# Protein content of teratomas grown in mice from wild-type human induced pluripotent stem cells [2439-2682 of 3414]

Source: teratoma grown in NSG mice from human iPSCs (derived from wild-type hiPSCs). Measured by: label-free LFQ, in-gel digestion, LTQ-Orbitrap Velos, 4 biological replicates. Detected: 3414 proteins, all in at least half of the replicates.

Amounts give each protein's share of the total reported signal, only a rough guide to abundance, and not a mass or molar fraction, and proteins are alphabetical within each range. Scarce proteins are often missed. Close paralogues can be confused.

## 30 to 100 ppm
symbol	description
ATP6V0A1	V-type proton ATPase 116 kDa subunit a 1
CDC42EP4	Cdc42 effector protein 4
CPD	Carboxypeptidase D
EBNA1BP2	Probable rRNA-processing protein EBP2
GOLIM4	Golgi integral membrane protein 4
METTL26	Methyltransferase-like 26
NFIB	Nuclear factor 1 B-type
STXBP1	Syntaxin-binding protein 1
TNPO3	Transportin-3
TRIP12	E3 ubiquitin-protein ligase TRIP12

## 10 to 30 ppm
symbol	description
ABCF3	ATP-binding cassette sub-family F member 3
ACSF2	Medium-chain acyl-CoA ligase ACSF2, mitochondrial
AGO1	Protein argonaute-1
AIDA	Axin interactor, dorsalization-associated protein
ALDH16A1	Aldehyde dehydrogenase family 16 member A1
ALDH5A1	Succinate-semialdehyde dehydrogenase, mitochondrial
ANAPC16	Anaphase-promoting complex subunit 16
ANK3	Ankyrin-3
ARHGAP35	Rho GTPase-activating protein 35
ARID1A	AT-rich interactive domain-containing protein 1A
ATG4B	Cysteine protease ATG4B
ATP1A2	Sodium/potassium-transporting ATPase subunit alpha-2
ATP2B1	Plasma membrane calcium-transporting ATPase 1
B3GAT3	Galactosylgalactosylxylosylprotein 3-beta-glucuronosyltransferase 3
BCKDHB	2-oxoisovalerate dehydrogenase subunit beta, mitochondrial
BCS1L	Mitochondrial chaperone BCS1
BRCC3	Lys-63-specific deubiquitinase BRCC36
BRD3	Bromodomain-containing protein 3
C8orf33	UPF0488 protein C8orf33
CAP2	Adenylyl cyclase-associated protein 2
CARS1	Cysteine--tRNA ligase, cytoplasmic
CCDC25	Coiled-coil domain-containing protein 25
CD99L2	CD99 antigen-like protein 2
CDIPT	CDP-diacylglycerol--inositol 3-phosphatidyltransferase
CHD3	Chromodomain-helicase-DNA-binding protein 3
CHD7	Chromodomain-helicase-DNA-binding protein 7
CKS2	Cyclin-dependent kinases regulatory subunit 2
COA7	Cytochrome c oxidase assembly factor 7
COIL	Coilin
COLGALT1	Procollagen galactosyltransferase 1
CPNE2	Copine-2
CPXM1	Probable carboxypeptidase X1
CRYL1	Lambda-crystallin homolog
CSPG4	Chondroitin sulfate proteoglycan 4
CTR9	RNA polymerase-associated protein CTR9 homolog
CTSZ	Cathepsin Z
CUL4B	Cullin-4B
CYB5R1	NADH-cytochrome b5 reductase 1
DAG1	Dystroglycan 1
DAP3	Small ribosomal subunit protein mS29
DCAF16	DDB1- and CUL4-associated factor 16
DCHS1	Protocadherin-16
DDX47	Probable ATP-dependent RNA helicase DDX47
DDX50	ATP-dependent RNA helicase DDX50
DERL1	Derlin-1
DGLUCY	D-glutamate cyclase, mitochondrial
DIMT1	Dimethyladenosine transferase
DIS3	Exosome complex exonuclease RRP44
DNAJC19	Mitochondrial import inner membrane translocase subunit TIM14
DOCK1	Dedicator of cytokinesis protein 1
EHD4	EH domain-containing protein 4
EHMT2	Histone-lysine N-methyltransferase EHMT2
EIF2B4	Translation initiation factor eIF2B subunit delta
EIF2B5	Translation initiation factor eIF2B subunit epsilon
EMG1	Ribosomal RNA small subunit methyltransferase NEP1
EML1	Echinoderm microtubule-associated protein-like 1
EPHB2	Ephrin type-B receptor 2
EPS15L1	Epidermal growth factor receptor substrate 15-like 1
ERI3	ERI1 exoribonuclease 3
ERLEC1	Endoplasmic reticulum lectin 1
ERLIN1	Erlin-1
F2	Prothrombin
FAM162A	Protein FAM162A
FAM3C	Protein FAM3C
FAM98A	Protein FAM98A
FBLN5	Fibulin-5
FIBP	Acidic fibroblast growth factor intracellular-binding protein
FIP1L1	Pre-mRNA 3'-end-processing factor FIP1
FN3K	Fructosamine-3-kinase
FSTL1	Follistatin-related protein 1
FTO	Alpha-ketoglutarate-dependent dioxygenase FTO
FYTTD1	UAP56-interacting factor
GALC	Galactocerebrosidase
GEMIN5	Gem-associated protein 5
GET4	Golgi to ER traffic protein 4 homolog
GMPR2	GMP reductase 2
GOLGA3	Golgin subfamily A member 3
GPN1	GPN-loop GTPase 1
GTF2F1	General transcription factor IIF subunit 1
GTF3C1	General transcription factor 3C polypeptide 1
GTF3C4	General transcription factor 3C polypeptide 4
GYS1	Glycogen [starch] synthase, muscle
HAAO	3-hydroxyanthranilate 3,4-dioxygenase
HEATR1	HEAT repeat-containing protein 1
HGS	Hepatocyte growth factor-regulated tyrosine kinase substrate
HTRA2	Serine protease HTRA2, mitochondrial
IFITM1/IFITM2/IFITM3	Interferon-induced transmembrane protein 1
IFT20	Intraflagellar transport protein 20 homolog
INIP	SOSS complex subunit C
INPPL1	Phosphatidylinositol 3,4,5-trisphosphate 5-phosphatase 2
INTS5	Integrator complex subunit 5
IST1	IST1 homolog
ITIH3	Inter-alpha-trypsin inhibitor heavy chain H3
KANK2	KN motif and ankyrin repeat domain-containing protein 2
KPNA1	Importin subunit alpha-5
KRT15	Keratin, type I cytoskeletal 15
KRT16	Keratin, type I cytoskeletal 16
LAMA2	Laminin subunit alpha-2
LAMA4	Laminin subunit alpha-4
LIN28A	Protein lin-28 homolog A
LRRC4B	Leucine-rich repeat-containing protein 4B
LSM12	Protein LSM12
MEAK7	MTOR-associated protein MEAK7
MED10	Mediator of RNA polymerase II transcription subunit 10
MED23	Mediator of RNA polymerase II transcription subunit 23
METAP2	Methionine aminopeptidase 2
MGP	Matrix Gla protein
Mgu	Uroporphyrinogen-III synthase
MIA3	Transport and Golgi organization protein 1 homolog
MON2	Protein MON2 homolog
MPDU1	Mannose-P-dolichol utilization defect 1 protein
MRPL1	Large ribosomal subunit protein uL1m
MRPL10	Large ribosomal subunit protein uL10m
MRPL22	Large ribosomal subunit protein uL22m
MRPL28	Large ribosomal subunit protein bL28m
MRPL37	Large ribosomal subunit protein mL37
MRPL44	Large ribosomal subunit protein mL44
MRPL9	Large ribosomal subunit protein bL9m
MRPS11	Small ribosomal subunit protein uS11m
MRPS31	Small ribosomal subunit protein mS31
MRPS34	Small ribosomal subunit protein mS34
MRPS9	Small ribosomal subunit protein uS9m
MTFR1L	Mitochondrial fission regulator 1-like
MVD	Diphosphomevalonate decarboxylase
NAPG	Gamma-soluble NSF attachment protein
NAPRT	Nicotinate phosphoribosyltransferase
NAT10	RNA cytidine acetyltransferase
NBAS	NBAS subunit of NRZ tethering complex
NDRG3	Protein NDRG3
NDUFB6	NADH dehydrogenase [ubiquinone] 1 beta subcomplex subunit 6
NELFA	Negative elongation factor A
NEO1	Neogenin
NFYA	Nuclear transcription factor Y subunit alpha
NHLRC2	NHL repeat-containing protein 2
NOP2	28S rRNA (cytosine(4447)-C(5))-methyltransferase
NPR3	Atrial natriuretic peptide receptor 3
NRCAM	Neuronal cell adhesion molecule
NUCKS1	Nuclear ubiquitous casein and cyclin-dependent kinase substrate 1
NUDT11	Diphosphoinositol polyphosphate phosphohydrolase 3-beta
NUP188	Nucleoporin NUP188
NUP50	Nuclear pore complex protein Nup50
OGT	UDP-N-acetylglucosamine--peptide N-acetylglucosaminyltransferase 110 kDa subunit
OLFML3	Olfactomedin-like protein 3
PAK1	Serine/threonine-protein kinase PAK 1
PALM	Paralemmin-1
PCCA	Propionyl-CoA carboxylase alpha chain, mitochondrial
PCCB	Propionyl-CoA carboxylase beta chain, mitochondrial
PCNP	PEST proteolytic signal-containing nuclear protein
PDCD11	Protein RRP5 homolog
PDGFRB	Platelet-derived growth factor receptor beta
PITRM1	Presequence protease, mitochondrial
PMPCB	Mitochondrial-processing peptidase subunit beta
PPCS	Phosphopantothenate--cysteine ligase
PPM1B	Protein phosphatase 1B
PPP3CA	Protein phosphatase 3 catalytic subunit alpha
PRKAB2	5'-AMP-activated protein kinase subunit beta-2
PRKAR2B	cAMP-dependent protein kinase type II-beta regulatory subunit
PRP4K	Serine/threonine-protein kinase PRP4 homolog
PTGR3	Prostaglandin reductase 3
PTPN11	Tyrosine-protein phosphatase non-receptor type 11
PTPRS	Receptor-type tyrosine-protein phosphatase S
PWP2	Periodic tryptophan protein 2 homolog
PYGL	Glycogen phosphorylase, liver form
RAB2B	Ras-related protein Rab-2B
RAB3GAP2	Rab3 GTPase-activating protein non-catalytic subunit
RAB8B	Ras-related protein Rab-8B
RAI14	Ankycorbin
RASA1	Ras GTPase-activating protein 1
RBM26	RNA-binding protein 26
RBMS1/RBMS3	RNA-binding motif, single-stranded-interacting protein 1
RCL1	RNA 3'-terminal phosphate cyclase-like protein
RDH11	Retinol dehydrogenase 11
RDH14	Retinol dehydrogenase 14
REEP6	Receptor expression-enhancing protein 6
RER1	Protein RER1
RHOB	Rho-related GTP-binding protein RhoB
RNASEH2B	Ribonuclease H2 subunit B
RNF40	E3 ubiquitin-protein ligase BRE1B
RPIA	Ribose-5-phosphate isomerase
RRAGA	Ras-related GTP-binding protein A
RRAGC	Ras-related GTP-binding protein C
RUFY1	RUN and FYVE domain-containing protein 1
SARM1	NAD(+) hydrolase SARM1
SCAF8	SR-related and CTD-associated factor 8
SDHD	Succinate dehydrogenase [ubiquinone] cytochrome b small subunit, mitochondrial
SDR39U1	Epimerase family protein SDR39U1
SEC23B	Protein transport protein Sec23B
SEC63	Translocation protein SEC63 homolog
SIRT5	NAD-dependent protein deacylase sirtuin-5, mitochondrial
SLC25A10	Mitochondrial dicarboxylate carrier
SMAP	Small acidic protein
SMYD3	Histone-lysine N-methyltransferase SMYD3
SNCA	Alpha-synuclein
SNX18	Sorting nexin-18
SORT1	Sortilin
SQOR	Sulfide:quinone oxidoreductase, mitochondrial
SSBP3/SSBP2/SSBP4	Single-stranded DNA-binding protein 3
STAT2	Signal transducer and activator of transcription 2
STRIP1	Striatin-interacting protein 1
SVIL	Supervillin
SYAP1	Synapse-associated protein 1
TAF15	TATA-binding protein-associated factor 2N
TBCC	Tubulin-specific chaperone C
TBCE	Tubulin-specific chaperone E
TBPL1	TATA box-binding protein-like 1
TGFB2	Transforming growth factor beta-2 proprotein
TIA1	Cytotoxic granule associated RNA binding protein TIA1
TIMM10B	Mitochondrial import inner membrane translocase subunit Tim10 B
TIMM17B	Mitochondrial import inner membrane translocase subunit Tim17-B
TMEM11	Transmembrane protein 11, mitochondrial
TMEM201	Transmembrane protein 201
TNKS1BP1	182 kDa tankyrase-1-binding protein
TNS1	Tensin-1
TOR1AIP1	Torsin-1A-interacting protein 1
TRAPPC2B/TRAPPC2	Trafficking protein particle complex subunit 2B
TRAPPC5	Trafficking protein particle complex subunit 5
TRMT10C	tRNA methyltransferase 10 homolog C
TTC1	Tetratricopeptide repeat protein 1
TUBGCP2	Gamma-tubulin complex component 2
UBE2E3/UBE2E2	Ubiquitin-conjugating enzyme E2 E3
UBE2O	(E3-independent) E2 ubiquitin-conjugating enzyme
UBL7	Ubiquitin-like protein 7
UBR5	E3 ubiquitin-protein ligase UBR5
USP10	Ubiquitin carboxyl-terminal hydrolase 10
USP24	Ubiquitin carboxyl-terminal hydrolase 24
UTRN	Utrophin
VAC14	Protein VAC14 homolog
VIRMA	Protein virilizer homolog
VPS26C	Vacuolar protein sorting-associated protein 26C
VTI1B	Vesicle transport through interaction with t-SNAREs homolog 1B
WDR12	Ribosome biogenesis protein WDR12
WLS	Protein wntless homolog
YTHDF2	YTH domain-containing family protein 2
ZRANB2	Zinc finger Ran-binding domain-containing protein 2